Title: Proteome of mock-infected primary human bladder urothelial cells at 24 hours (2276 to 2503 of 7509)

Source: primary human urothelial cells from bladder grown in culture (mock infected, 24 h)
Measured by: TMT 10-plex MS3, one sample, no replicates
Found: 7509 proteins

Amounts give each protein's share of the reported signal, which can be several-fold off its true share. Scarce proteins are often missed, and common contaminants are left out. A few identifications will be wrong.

2276. FHOD1 [0.012%]
2277. CCDC86 [0.012%]
2278. UPF3B [0.012%]
2279. CAMK2G [0.012%]
2280. NSD2 [0.012%]
2281. ENOSF1 [0.012%]
2282. SRSF11 [0.012%]
2283. NUDT9 [0.012%]
2284. HSD17B12 [0.012%]
2285. SMARCE1 [0.012%]
2286. BCAR1 [0.012%]
2287. PRKCQ [0.012%]
2288. PLEKHA2 [0.012%]
2289. RAB10 [0.012%]
2290. IDH3A [0.012%]
2291. RAB1B [0.012%]
2292. RBBP5 [0.012%]
2293. PIN1 [0.012%]
2294. MAP3K7 [0.012%]
2295. CBX1 [0.012%]
2296. BPNT2 [0.012%]
2297. TCAF1 [0.012%]
2298. PPP6R2 [0.012%]
2299. PLOD1 [0.012%]
2300. RLF [0.012%]
2301. NELFE [0.012%]
2302. LACTB [0.012%]
2303. PHKB [0.012%]
2304. CDC73 [0.012%]
2305. PKP4 [0.012%]
2306. DRAP1 [0.012%]
2307. TMX2 [0.012%]
2308. PRDX2 [0.012%]
2309. IFT81 [0.012%]
2310. MYO5B [0.012%]
2311. STMN1 [0.012%]
2312. SMC5 [0.012%]
2313. ALDH1A1 [0.012%]
2314. MRPS18B [0.012%]
2315. PRPS1 [0.012%]
2316. RXRB [0.012%]
2317. TUBGCP3 [0.012%]
2318. PURA [0.012%]
2319. PLEKHG3 [0.012%]
2320. AHCYL1 [0.012%]
2321. DDX20 [0.012%]
2322. NIFK [0.012%]
2323. DUT [0.012%]
2324. CCDC124 [0.012%]
2325. EEFSEC [0.012%]
2326. CC2D1B [0.012%]
2327. CSK [0.012%]
2328. ODR4 [0.012%]
2329. GNL3L [0.012%]
2330. GSK3A [0.012%]
2331. NT5DC1 [0.012%]
2332. SETDB1 [0.012%]
2333. PPP6C [0.012%]
2334. BCKDHA [0.012%]
2335. PITPNA [0.012%]
2336. PLS1 [0.012%]
2337. WIPF2 [0.012%]
2338. SIPA1L3 [0.012%]
2339. MAT2B [0.012%]
2340. ARFGAP2 [0.012%]
2341. MAPRE2 [0.012%]
2342. TWF2 [0.012%]
2343. NBEAL2 [0.012%]
2344. LRRC40 [0.012%]
2345. RAD23A [0.012%]
2346. OAT [0.012%]
2347. IPO4 [0.012%]
2348. ABI2 [0.012%]
2349. SRFBP1 [0.012%]
2350. TOMM40 [0.012%]
2351. DGKZ [0.012%]
2352. NDST1 [0.012%]
2353. MRPS5 [0.012%]
2354. MYO19 [0.012%]
2355. IPO11 [0.012%]
2356. PDAP1 [0.012%]
2357. VPS26A [0.012%]
2358. LUC7L [0.012%]
2359. CERT1 [0.012%]
2360. WASF2 [0.012%]
2361. SPTBN4 [0.012%]
2362. PSMB8 [0.012%]
2363. OSBPL11 [0.012%]
2364. ERAL1 [0.012%]
2365. EPB41 [0.012%]
2366. WDR82 [0.012%]
2367. ITGA3 [0.012%]
2368. MRPL15 [0.012%]
2369. MRPS26 [0.012%]
2370. TTF2 [0.012%]
2371. HMGB3 [0.012%]
2372. ATP6V0D1 [0.012%]
2373. SNX4 [0.012%]
2374. PHF6 [0.012%]
2375. CLINT1 [0.012%]
2376. SNRNP40 [0.012%]
2377. NIPBL [0.012%]
2378. ADI1 [0.012%]
2379. ZMYM2 [0.012%]
2380. UBR2 [0.012%]
2381. MKRN2 [0.012%]
2382. IGF1R [0.012%]
2383. SHC1 [0.012%]
2384. ANKZF1 [0.012%]
2385. ZFHX3 [0.012%]
2386. MRPS27 [0.012%]
2387. CD46 [0.012%]
2388. AKAP8 [0.012%]
2389. PINX1 [0.012%]
2390. RTCA [0.012%]
2391. N4BP1 [0.012%]
2392. ATP6V1D [0.012%]
2393. PHIP [0.012%]
2394. TXNRD2 [0.012%]
2395. GTF3C2 [0.012%]
2396. KIF2C [0.012%]
2397. THOC5 [0.012%]
2398. MED24 [0.012%]
2399. HERC1 [0.012%]
2400. POGLUT1 [0.011%]
2401. ATP6V1H [0.011%]
2402. GTPBP1 [0.011%]
2403. RACGAP1 [0.011%]
2404. TOR1B [0.011%]
2405. MRPL39 [0.011%]
2406. BTAF1 [0.011%]
2407. GORASP2 [0.011%]
2408. CLPB [0.011%]
2409. LIPG [0.011%]
2410. GLUL [0.011%]
2411. YME1L1 [0.011%]
2412. SYNRG [0.011%]
2413. TBC1D10A [0.011%]
2414. IRS1 [0.011%]
2415. EMC3 [0.011%]
2416. CSNK2A2 [0.011%]
2417. CYB5R3 [0.011%]
2418. MRPL47 [0.011%]
2419. PRKCZ [0.011%]
2420. UBA5 [0.011%]
2421. ARAP1 [0.011%]
2422. RMDN1 [0.011%]
2423. CLIP2 [0.011%]
2424. NEDD8-MDP1 [0.011%]
2425. ASAH1 [0.011%]
2426. DGKH [0.011%]
2427. STRIP1 [0.011%]
2428. SETD2 [0.011%]
2429. MAP4K3 [0.011%]
2430. RRP7A [0.011%]
2431. C16orf62 [0.011%]
2432. KPNA2 [0.011%]
2433. RABL6 [0.011%]
2434. STAT2 [0.011%]
2435. TOPBP1 [0.011%]
2436. CWC15 [0.011%]
2437. DUS2 [0.011%]
2438. EPS8L1 [0.011%]
2439. PYCARD [0.011%]
2440. CNPY2 [0.011%]
2441. FNIP1 [0.011%]
2442. RBM33 [0.011%]
2443. MAPKAPK2 [0.011%]
2444. AIP [0.011%]
2445. CCDC91 [0.011%]
2446. NT5C2 [0.011%]
2447. ARFGAP1 [0.011%]
2448. HMGCL [0.011%]
2449. TBC1D2B [0.011%]
2450. PIK3R1 [0.011%]
2451. CHD3 [0.011%]
2452. ARHGEF28 [0.011%]
2453. PELP1 [0.011%]
2454. OAS2 [0.011%]
2455. NFS1 [0.011%]
2456. LAMA2 [0.011%]
2457. GPX1 [0.011%]
2458. LPXN [0.011%]
2459. TUBB2B [0.011%]
2460. MAPK3 [0.011%]
2461. PFN2 [0.011%]
2462. ATP1B1 [0.011%]
2463. SPINT1 [0.011%]
2464. PSMD8 [0.011%]
2465. IKBKB [0.011%]
2466. TCF20 [0.011%]
2467. SYAP1 [0.011%]
2468. PPM1G [0.011%]
2469. STXBP1 [0.011%]
2470. UCHL5 [0.011%]
2471. MKLN1 [0.011%]
2472. SPTLC1 [0.011%]
2473. NDUFA5 [0.011%]
2474. CRYBG2 [0.011%]
2475. CAPZA2 [0.011%]
2476. MAN2B1 [0.011%]
2477. NPC2 [0.011%]
2478. BCAT1 [0.011%]
2479. NAA25 [0.011%]
2480. RABEP2 [0.011%]
2481. HOOK1 [0.011%]
2482. FAM83F [0.011%]
2483. VPS50 [0.011%]
2484. GNPAT [0.011%]
2485. VPS33B [0.011%]
2486. MYCBP [0.011%]
2487. ELOA [0.011%]
2488. SREK1 [0.011%]
2489. VIRMA [0.011%]
2490. CDC40 [0.011%]
2491. IK [0.011%]
2492. ATP6V1E1 [0.011%]
2493. EIF3K [0.011%]
2494. XAB2 [0.011%]
2495. PPAN [0.011%]
2496. ALDH6A1 [0.011%]
2497. TNFRSF10A [0.011%]
2498. MOCS3 [0.011%]
2499. PSIP1 [0.011%]
2500. PRORP [0.011%]
2501. RCN1 [0.011%]
2502. PCF11 [0.011%]
2503. GRN [0.011%]